# Sus scrofa CES1 Carboxylic ester hydrolase

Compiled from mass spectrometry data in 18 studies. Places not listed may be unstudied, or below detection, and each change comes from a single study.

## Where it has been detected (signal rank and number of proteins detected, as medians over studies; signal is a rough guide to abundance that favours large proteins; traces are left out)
• jejunum — no. 27 of 3500 (1 study)
• kidney — no. 35 of 3300 (1 study)
• ileum — no. 40 of 3300 (1 study)
• duodenum — no. 59 of 3500 (1 study)
• liver — no. 76 of 3700 (2 studies, 43 to 110)
• stomach pylorus — no. 70 of 3000 (1 study)
• jejunum — no. 150 of 1300 (1 study)
• left atrium — no. 400 of 5200 (1 study)
• right ventricle — no. 420 of 5000 (1 study)
• breast — no. 280 of 2200 (1 study)
• airway leukocytes — no. 310 of 2400 (1 study)
• stomach fundus — no. 330 of 2400 (1 study)
• distal colon — no. 400 of 3200 (1 study)
• fermented sausage (Sus scrofa with Lactococcus lactis) — no. 380 of 1900 (1 study)
• lung lower lobe — no. 520 of 3200 (1 study)
• lung — no. 640 of 4600 (1 study)
• lung upper lobe — no. 600 of 2900 (1 study)
• left ventricle — no. 830 of 5000 (1 study)
• proximal colon — no. 710 of 3500 (1 study)
• lung — no. 830 of 4200 (2 studies, 330 to 1300)
• jejunum (Sus scrofa domesticus with Porcine epidemic diarrhea virus) — no. 580 of 1300 (1 study)
• pancreatic ductal organoids — no. 1600 of 8300 (1 study)
• blood plasma — no. 630 of 1000 (1 study)
• heart left ventricle — no. 1600 of 3500 (1 study)
• right atrium — no. 2100 of 5200 (1 study)
• anterior pituitary cells — no. 2300 of 6400 (1 study)

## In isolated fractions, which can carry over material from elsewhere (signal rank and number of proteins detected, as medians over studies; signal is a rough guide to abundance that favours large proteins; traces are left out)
• liver, microsomes — no. 16 of 1600 (1 study)
• liver, microsomes — no. 24 of 1800 (1 study)
• liver, cytosol — no. 180 of 1300 (1 study)
• kidney, cytosol — no. 380 of 1600 (1 study)

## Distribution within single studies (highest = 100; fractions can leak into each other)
• jejunum 100, distal colon 60, proximal colon 51

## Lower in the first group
• PEDV infection vs uninfected control — jejunum of 7-day-old piglets — 5.1× (n=7)

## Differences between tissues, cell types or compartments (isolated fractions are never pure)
• jejunum vs proximal colon — gastrointestinal mucus of adult pig — 1.9× higher (n=3)
• right atrium vs right ventricle — heart tissue biopsies of pigs — 13× lower (n=3)